## URGCP – Up-regulator of cell proliferation, Homo sapiens

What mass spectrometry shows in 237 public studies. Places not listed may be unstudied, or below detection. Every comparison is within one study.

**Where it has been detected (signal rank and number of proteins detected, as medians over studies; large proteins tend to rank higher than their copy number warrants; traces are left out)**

- lymphoma cell lines [#2000 of 9100 (1 study)]
- 1BR3-hTERT cells [#2000 of 7400 (1 study)]
- A2780 cells [#2000 of 7300 (1 study)]
- urinary bladder [#990 of 1600 (1 study)]
- Flp-In 293 cells [#2200 of 7700 (1 study)]
- HEK293 Flp-In cells [#2300 of 8400 (1 study)]
- ES-2 cells [#1800 of 4800 (1 study)]
- SNU-C5 cells (Homo sapiens with Escherichia coli) [#2700 of 9100 (1 study)]
- LM2 cells [#2500 of 7400 (1 study)]
- mesenchymal stem cells [#2400 of 6300 (1 study)]
- SK-BR-3 cells [#2300 of 5600 (1 study)]
- SNU-C5 cells [#2800 of 8000 (1 study)]
- foreskin fibroblasts [#2700 of 7200 (1 study)]
- urothelial cells (Homo sapiens with BK polyomavirus) [#2800 of 7500 (1 study)]
- urothelial cells [#2800 of 7500 (1 study)]
- OE33 cells [#2400 of 5500 (1 study)]
- OCI-Ly1 cells [#3000 of 7900 (1 study)]
- 2-cell embryo [#2600 of 6100 (1 study)]
- U-87 MG cells [#2600 of 5400 (2 studies, 690 to 4500)]
- MCF-7 cells [#3100 of 7600 (5 studies, 1900 to 5600)]
- HaCaT cells (Homo sapiens with Human alphaherpesvirus 1) [#2700 of 5800 (1 study)]
- MelJuSo cells [#3000 of 6700 (1 study)]
- RKO cells [#3100 of 7100 (4 studies, 3000 to 4400)]
- intestinal epithelial cell monolayers [#2700 of 5500 (1 study)]
- renal proximal tubular epithelial cells (Homo sapiens with BK polyomavirus) [#3300 of 7500 (1 study)]
- T47D cells [#2800 of 5600 (1 study)]
- MEL202 R625G-DEG cells [#3400 of 7900 (1 study)]
- HCT-15 cells [#2800 of 5400 (1 study)]
- skeletal muscle [#2700 of 4900 (2 studies, 2600 to 2800)]
- HFFF-TERT fibroblasts (Homo sapiens with human cytomegalovirus) [#3300 of 7300 (1 study)]
- HL-60 cells [#3000 of 5900 (1 study)]
- OECM-1 cells [#3200 of 6700 (1 study)]
- MDA-MB-468 cells [#3500 of 8200 (2 studies, 2300 to 4800)]
- renal proximal tubular epithelial cells [#3400 of 7500 (1 study)]
- MDA-MB-231-LM2 cells [#2900 of 5600 (1 study)]
- patient-derived glioblastoma cells [#2500 of 4100 (1 study)]
- HFFF-TERT fibroblasts [#3300 of 6900 (2 studies, 3000 to 3600)]
- HFFF-TERT fibroblasts (Homo sapiens with Vaccinia virus) [#3300 of 6900 (2 studies, 3000 to 3500)]
- kidney tubular epithelial cells [#3800 of 9200 (1 study)]
- SUM159PT cells [#3100 of 6000 (4 studies, 2700 to 3700)]
- bone marrow stromal stem cells [#2400 of 3700 (1 study)]
- SaOS-2 cells [#3400 of 7000 (1 study)]
- K562 cells [#3200 of 6300 (4 studies, 3000 to 3500)]
- A375 cells [#3600 of 8000 (3 studies, 3600 to 4800)]
- THP-1 macrophages [#3400 of 7100 (1 study)]
- fibroblasts (Homo sapiens with Murine respirovirus) [#3500 of 7300 (1 study)]
- PC-3 cells [#3700 of 7900 (2 studies, 1900 to 5500)]
- DLD-1 cells [#3900 of 8900 (3 studies, 3900 to 5600)]
- fibroblasts [#3600 of 7300 (1 study)]
- enteroids [#3300 of 6300 (1 study)]
- RC-K8 cells [#3700 of 7800 (1 study)]
- hTERT RPE-1 cells [#3700 of 7800 (2 studies, 2800 to 4700)]
- THP-1 macrophages (Homo sapiens with Vaccinia virus) [#3600 of 7200 (1 study)]
- LS1034 cells [#3800 of 7900 (1 study)]
- A549 cells (Homo sapiens with Simian adenovirus Y25 with Severe acute respiratory syndrome coronavirus 2) [#3400 of 6400 (1 study)]
- induced pluripotent stem cells [#3800 of 7700 (3 studies, 3700 to 5600)]
- BT-474 cells [#3800 of 7700 (2 studies, 2800 to 4700)]
- WM239A cells [#3700 of 7200 (1 study)]
- BJ-5ta cells [#3500 of 6400 (1 study)]
- NCI-H1568 cells [#3700 of 7200 (1 study)]
- OPM-2 cells [#4000 of 8100 (1 study)]
- RCC4 cells [#3500 of 6300 (1 study)]
- Hep3B2.1-7 cells [#3600 of 6600 (1 study)]
- A549-hACE2 cells [#3700 of 6700 (1 study)]
- A549-hACE2 cells (Homo sapiens with Severe acute respiratory syndrome coronavirus 2) [#3700 of 6700 (1 study)]
- NCI-H929 cells [#4200 of 8500 (1 study)]
- PANC-1 cells [#4100 of 8400 (3 studies, 3700 to 5000)]
- GAMG cells [#3800 of 7000 (2 studies, 3700 to 3800)]
- HCT116 cells [#4000 of 7800 (9 studies, middle half 3600 to 4500)]
- NCI-H1975 cells [#4100 of 7900 (1 study)]
- BT-20 cells [#4100 of 8100 (1 study)]
- pancreatic cancer cells [#3900 of 7000 (2 studies, 3200 to 4600)]
- colorectal cancer organoids [#3600 of 6200 (1 study)]
- A-498 cells [#4000 of 7400 (1 study)]
- HEK293 cells [#3900 of 7200 (13 studies, middle half 3600 to 5000)]
- Panc 10.05 cells [#3400 of 5500 (1 study)]
- H4 cells [#3300 of 5100 (1 study)]
- THP-1 cells [#3500 of 5700 (2 studies, 2700 to 4400)]
- JJN-3 cells [#4300 of 8400 (1 study)]
- MM.1S cells [#4100 of 7600 (2 studies, 4000 to 4200)]
- SW480 cells [#4300 of 8200 (4 studies, 3000 to 5100)]
- KYSE-270 cells [#4300 of 8300 (1 study)]
- QBI-293 cells [#4000 of 7000 (1 study)]
- melanoma [#4100 of 7400 (2 studies, 3700 to 4500)]
- BLM cells [#4200 of 7700 (1 study)]
- HaCaT cells [#4400 of 8400 (3 studies, 2600 to 4800)]
- 1321N1 cells [#5000 of 11000 (1 study)]
- MDA-MB-231 cells [#3900 of 6400 (9 studies, middle half 2800 to 3900)]
- bladder cancer cell lines [#3400 of 4900 (1 study)]
- CaOV3 cells [#3400 of 5000 (1 study)]
- glioblastoma cells [#4100 of 7200 (3 studies, 4100 to 5200)]
- colon organoids [#4100 of 6800 (1 study)]
- SH-SY5Y cells [#4400 of 8000 (8 studies, middle half 3800 to 4900)]
- KBM-7 cells [#4300 of 7500 (1 study)]
- HAP1 cells [#4200 of 7400 (6 studies, 2100 to 4800)]
- MCF10A cells [#4200 of 7400 (3 studies, 3100 to 5800)]
- DU145 cells [#3800 of 6000 (1 study)]
- TIG-3 cells [#4000 of 6700 (1 study)]
- Caco-2 cells (Homo sapiens with Severe acute respiratory syndrome coronavirus 2) [#3600 of 5200 (1 study)]
- MIA PaCa-2 cells [#4000 of 6500 (4 studies, 2600 to 4600)]
- HT-29 cells [#4500 of 8300 (4 studies, 3200 to 6100)]
- SNU-423 cells [#4000 of 6600 (1 study)]
- A549 cells [#4400 of 7900 (9 studies, middle half 3500 to 5300)]
- mesangial cells [#4100 of 6800 (1 study)]
- HFFF2 cells (Homo sapiens with Human betaherpesvirus 5) [#4100 of 6800 (1 study)]
- U2OS cells [#4900 of 9300 (2 studies, 4100 to 5600)]
- HT-1080 cells [#4600 of 8500 (2 studies, 4600 to 4700)]
- A431 cells [#4500 of 8000 (2 studies)]
- SK-N-BE(2) cells [#4400 of 7600 (1 study)]
- embryoid bodies [#4300 of 7200 (1 study)]
- medulloblastoma [#4600 of 8200 (1 study)]
- cultured breast cell line [#4200 of 6900 (1 study)]
- dermal fibroblasts [#4300 of 7100 (2 studies, 3200 to 5400)]
- prostate cancer cells [#5000 of 9600 (1 study)]
- HFFF2 cells [#4200 of 6700 (1 study)]
- medulloblastoma tumor [#4600 of 8300 (1 study)]
- LNCaP cells [#4200 of 6600 (3 studies, 2800 to 4700)]
- glioma stem cells [#4700 of 8500 (2 studies, 3900 to 5500)]
- VCaP cells [#4300 of 7100 (1 study)]
- vertebra bone marrow [#3800 of 5400 (1 study)]
- kidney [#4100 of 6400 (1 study)]
- Flp-In T-REx 293 cells [#4700 of 8300 (1 study)]
- HEK293T cells [#4400 of 7300 (14 studies, middle half 3400 to 4600)]
- LNCaP AI cells [#4300 of 6700 (1 study)]
- HFFF-TERT fibroblasts (Homo sapiens with Human betaherpesvirus 5) [#4600 of 7800 (1 study)]
- GSC456 glioblastoma stem cells [#4300 of 7000 (1 study)]
- germinal vesicle oocytes [#4000 of 6000 (1 study)]
- A549 cells (Homo sapiens with Influenza A virus) [#4900 of 8800 (2 studies, 4700 to 5000)]
- SK-MEL-28 cells [#5400 of 11000 (1 study)]
- luminal progenitor cells [#4000 of 5800 (1 study)]
- NALM-6 cells [#4700 of 8100 (1 study)]
- Calu-3 cells (Homo sapiens with Severe acute respiratory syndrome coronavirus 2) [#4500 of 7400 (1 study)]
- LP-1 cells [#4800 of 8100 (1 study)]
- NCI-H292 cells [#4100 of 6000 (1 study)]
- MD55A3 cells [#4600 of 7700 (1 study)]
- GP2d cells [#4200 of 6200 (1 study)]
- Huh7 cells [#5400 of 10000 (2 studies, 4100 to 6800)]
- A673 cells [#4300 of 6300 (1 study)]
- Jurkat cells [#4700 of 7600 (4 studies, 2900 to 5100)]
- LS180 cells [#5600 of 11000 (1 study)]
- SW620 cells [#4600 of 7300 (2 studies, 4500 to 4700)]
- NCI-H2030 cells [#4800 of 7900 (1 study)]
- A549-ACE2 cells (Homo sapiens with Severe acute respiratory syndrome coronavirus 2) [#4300 of 6300 (1 study)]
- D283 Med cells [#5300 of 9600 (1 study)]
- trophectoderm-like cells [#5100 of 8600 (1 study)]
- BE(2)-C cells [#4800 of 7400 (1 study)]
- liver sinusoidal endothelial cells [#4600 of 6800 (1 study)]
- HepG2 cells [#5000 of 8200 (4 studies, 4700 to 5600)]
- cultured cancer cells [#5100 of 8300 (1 study)]
- MFM223 and MDA-MB-231 cells [#4700 of 6900 (1 study)]
- OV81.2 cells [#4900 of 7200 (1 study)]
- iPSC-derived dopaminergic neurons [#5400 of 8800 (1 study)]
- SK-MEL-147 cells [#5200 of 8000 (1 study)]
- SK-MEL-2 cells [#5400 of 8000 (1 study)]
- 293T cells (Homo sapiens with Severe acute respiratory syndrome coronavirus 2) [#5200 of 7600 (1 study)]
- 293T cells [#5200 of 7600 (1 study)]
- SW1463 cells [#5600 of 8600 (1 study)]
- SU.86.86 cells [#5400 of 7900 (1 study)]
- ARPE-19 cells [#5600 of 8300 (1 study)]
- NCI-H660 cells [#6100 of 9500 (1 study)]
- brain endothelial cells [#5800 of 8500 (1 study)]
- lung endothelial cells [#5800 of 8500 (1 study)]
- aortic endothelial cells [#5800 of 8600 (1 study)]
- T-REx-293 cells [#6000 of 8900 (1 study)]
- liver endothelial cells [#5900 of 8400 (1 study)]
- COR-L24 cells [#5900 of 8500 (1 study)]
- Merkel cell carcinoma xenograft tumor (Homo sapiens with Mus musculus) [#7400 of 11000 (1 study)]
- iPSC-derived cardiomyocytes [#7600 of 11000 (1 study)]

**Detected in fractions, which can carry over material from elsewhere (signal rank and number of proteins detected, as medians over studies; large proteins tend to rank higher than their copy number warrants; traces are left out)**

- H1299 cells, nuclear inclusions [#680 of 3300 (1 study)]
- fibroblasts, cytosol (Homo sapiens with Murine respirovirus) [#1800 of 5900 (1 study)]
- angular gyrus, sarkosyl-insoluble fraction [#2100 of 7500 (1 study)]

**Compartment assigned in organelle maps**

- cytosol [HEK293 cells, SGBS preadipocytes]
- cytosol, including cytoskeleton [MCF7 cells]

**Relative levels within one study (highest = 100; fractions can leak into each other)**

- SK-BR-3 cells 100, HCC1954 cells 92, BT-549 cells 85, HCC70 cells 80, down to HCC1569 cells 54
- MDA-MB-468 cells 100, MDA-MB-231 cells 100, BT-549 cells 95, SUM185PE cells 59, down to HCC1599 cells 50
- foreskin fibroblasts 100, induced pluripotent stem cells 52, embryoid bodies 40
- RKO cells 100, HT-29 cells 96, induced pluripotent stem cells 57
- PEER cells 100, Jurkat cells 88, BE-13 cells 78, KARPAS-45 cells 76, down to SEM cells 33
- KYSE-270 cells 100, SU.86.86 cells 37, COR-L24 cells 36, TT cells 22
- CAL-33 cells 100, SK-N-AS cells 53, HEK293T cells 39, Jurkat cells 29
- HCT116 cells 100, RPE1 cells 93, HEK293T cells 87, U2OS cells 52
- HuH-6 cells 100, PH5CH hepatocytes 99, PLC/PRF/5 cells 89, SNU-387 cells 64, down to Huh7 cells 15
- NCI-H1975 cells 100, BLM cells 87, A431 cells 77, NCI-H2030 cells 63, down to K562 cells 28
- Huh-6 cells 100, PH5CH cells 98, PLC/PRF/5 cells 88, PH5CH-LTm cells 84, down to Huh7 cells 15
- ES-2 cells 100, CaOV3 cells 42, IGROV1 cells 31, JHOC-5 cells 24, down to OVSAHO cells 17

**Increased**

- CR-1-31-B (10 nM, 36 h) vs DMSO, in human A375 melanoma cells: 1.5-fold (n=4)
- NS1 G184R vs NS1 G184 virus (dsRNA-binding mutant, F103/M106 background), in human A549 cells: 2.2-fold (n=6)
- adrenocortical tumour vs normal adrenal tissue, in adrenal gland tissue from children: 1.5-fold (n=32)
- EBV infection (2 days) vs uninfected, in primary B cells isolated from human peripheral blood and cultured: 1.8-fold (n=3)
- EBV infection (4 days) vs uninfected, in primary B cells isolated from human peripheral blood and cultured: 1.7-fold (n=3)
- SARS-CoV-2 infection vs mock, both vehicle-treated, in primary normal human bronchial epithelial cells (NHBE) grown in culture: 1.5-fold (n=6)
- BRG1 knockout after 8 months vs early time point, in human HCT116 colorectal cancer cells: 1.3-fold (n=2)
- day 1 vs day 0 of neuronal differentiation, in H9 human embryonic stem cells differentiating into induced neurons by NGN2 induction: 2.2-fold (n=2)
- day 7 of neuronal differentiation vs undifferentiated iPSCs, in human KOLF2.1J iPSCs differentiated into neurons in culture: 2-fold (n=5)
- day 14 of neuronal differentiation vs undifferentiated iPSCs, in human KOLF2.1J iPSCs differentiated into neurons in culture: 2.7-fold (n=5)
- day 21 of neuronal differentiation vs undifferentiated iPSCs, in human KOLF2.1J iPSCs differentiated into neurons in culture: 2.8-fold (n=5)
- day 28 of neuronal differentiation vs undifferentiated iPSCs, in human KOLF2.1J iPSCs differentiated into neurons in culture: 3.7-fold (n=5)
- erdafitinib-resistant vs parental, in human JMSU1 bladder cancer cells: 1.9-fold (n=3)
- radioresistant vs parental (radiosensitive), in human MDA-MB-231 triple-negative breast cancer cells: 1.5-fold (n=3)
- 48 h after enzymatic dissociation vs undissociated monolayer, in human induced pluripotent stem cell-derived retinal pigment epithelium monolayers: 1.3-fold (n=3)
- 1 nM R1881 for 28 h vs DMSO, in human VCaP prostate cancer cells after 2 days in hormone-deprived medium: 1.5-fold (n=3)

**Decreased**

- PR8 wild-type influenza A virus infection vs mock, in human A549 cells: 2.1-fold (n=6)
- embryoid bodies vs iPSCs, in embryoid bodies differentiated from human hi12 iPSCs vs human hi12 induced pluripotent stem cells: 1.3-fold (n=3)
- embryoid body differentiation vs undifferentiated stem cells, in embryoid bodies differentiated from human HS980 embryonic stem cells vs human HS980 embryonic stem cells: 1.3-fold (n=3)
- 5 µM FRB56 vs untreated, in patient-derived GNS166 glioma stem cells cultured as adherent neural stem cell cultures: 1.6-fold (n=4)
- NDUFA8 knockout vs wild type, in human HEK293T cells: 1.5-fold (n=3)
- PHD2 and GSTP1 double knockout vs control, in human HT29 colorectal cancer cells: 1.9-fold (n=3)
- DMAG-17 (3 days) vs untreated, in proliferative early-passage human IMR90 lung fibroblasts: 3.1-fold (n=3)
- day 7 of neuronal induction vs undifferentiated iPSCs, in human iPSC-derived cells carrying doxycycline-inducible NGN2, cultured feeder-free: 1.5-fold (n=3)
- iPSC 201B7 vs parental dermal fibroblasts, in human induced pluripotent stem cells 201B7 vs human dermal fibroblasts HDF1388 in culture: 1.6-fold (n=3)
- HSV-1 (MOI 0.1, 5 days) vs mock infection, in human iPSC-derived (KOLF2.1J) neurons differentiated for 21 days: 1.7-fold (n=3)
- HSV-1 (MOI 1, 5 days) vs mock infection, in human iPSC-derived (KOLF2.1J) neurons differentiated for 21 days: 1.6-fold (n=3)
- LNCaP prostate cancer cells vs benign RWPE-1 cells, both in MEM, in human LNCaP prostate cancer cells vs human RWPE-1 benign prostate epithelial cells: 1.9-fold (n=3)
- compound T (48 h) vs DMSO, in human LNCaP cells: 2.1-fold (n=3)
- JPH203 vs untreated, in human MIA PaCa-2 pancreatic cancer cells: 1.3-fold (n=3)
- dexamethasone plus spironolactone 10 µM vs solvent control, in human MM1.S multiple myeloma cells: 1.7-fold (n=4)
- E14 (1 µM, 18 h) vs DMSO, in human MM.1S multiple myeloma cells: 1.8-fold (n=4)
- PMA (96 h) vs untreated, in human MO3.13 oligodendroglial cell line: 1.6-fold (n=3)
- RMC-7977 (168 h) vs DMSO, in human PANC-1 pancreatic cancer cells: 1.8-fold (n=3)
- 5 uM brequinar (24 h) vs DMSO, in human PaTu-8902 pancreatic cancer cells: 1.3-fold (n=3)
- 500 nM brequinar (7 days) vs DMSO, in human PaTu-8902 pancreatic cancer cells: 1.6-fold (n=3)
- 5 uM brequinar (7 days) vs DMSO, in human PaTu-8902 pancreatic cancer cells: 1.5-fold (n=3)
- compound T (48 h) vs DMSO, in human PC3 cells: 1.7-fold (n=3)
- retinoic acid then retinoic acid plus TPA in 3% FBS for 6 days vs undifferentiated, in human SH-SY5Y neuroblastoma cells: 1.7-fold (n=3)
- differentiation for 10 days vs undifferentiated, wild type, in human SH-SY5Y neuroblastoma cells: 1.6-fold (n=3)
- 500 nM decitabine vs untreated, in human SKOV3-IP1 ovarian cancer cells: quantified only in control (n=3)
- SW620 vs SW480 cells, in human SW620 colorectal adenocarcinoma cells vs human SW480 colorectal adenocarcinoma cells: 1.3-fold (n=3)

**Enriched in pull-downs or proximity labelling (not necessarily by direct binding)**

- Strep-tagged ubiquitin pull-down vs empty beads, in Strep-Tactin pull-downs from human HEK293T whole cell extract: quantified only in Ub wild type (n=3)
- Flag-UBL3 pull-down vs Flag-UBL3 C113/114A mutant pull-down, in anti-FLAG pull-downs from human MDA-MB-231 cells: quantified only in Flag-UBL3 (n=3)
- ubiquitin bait vs empty beads, in affinity enrichments from human SH-SY5Y cell extracts: quantified only in Ub (n=3)

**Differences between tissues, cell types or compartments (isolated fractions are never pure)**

- fibroblasts vs iPSCs, in Homo sapiens: 1.8-fold higher (n=3)
- HepG2 cells vs PH5CH hepatocytes, in Homo sapiens: 2.7-fold lower (n=3)
- HLE cells vs PH5CH hepatocytes, in Homo sapiens: 2.1-fold lower (n=3)
- HT-29 cells vs iPSCs, in Homo sapiens: 1.7-fold higher (n=3)
- RKO cells vs iPSCs, in Homo sapiens: 1.7-fold higher (n=3)

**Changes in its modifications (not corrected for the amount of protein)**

- S3 phosphorylation (Q8TCY9): 10% serum (10 min) vs untreated, in human cardiac myocytes (HCM) in culture: 1.7-fold lower (n=4)
- S3 phosphorylation (Q8TCY9): 10% serum (10 min) vs untreated, in human ML-1 cells: 2.2-fold lower (n=4)
- S3 phosphorylation (Q8TCY9): copanlisib (24 h) vs vehicle control (24 h), in human pancreatic ductal adenocarcinoma cells: 2.2-fold lower (n=3)
- S3 phosphorylation (Q8TCY9): copanlisib plus subasumstat (24 h) vs vehicle control (24 h), in human pancreatic ductal adenocarcinoma cells: 2.3-fold lower (n=3)
- S3 phosphorylation (Q8TCY9): 4 days vs 0 min of differentiation, in human pluripotent stem cells differentiating into cerebral organoids: 1.8-fold lower (n=4)
- S3 phosphorylation (Q8TCY9): 8 days vs 0 min of differentiation, in human pluripotent stem cells differentiating into cerebral organoids: 1.4-fold lower (n=4)